## swap70b (Switch-associated protein 70), Danio rerio [Q1LYE0]

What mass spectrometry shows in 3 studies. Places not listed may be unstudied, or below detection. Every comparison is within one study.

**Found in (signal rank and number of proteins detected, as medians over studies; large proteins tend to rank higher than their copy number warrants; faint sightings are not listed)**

  liver; #2900 of 5200 (1 study)
  PAC2 cells; #4000 of 6400 (1 study)
  larval trunk; #4300 of 6800 (1 study)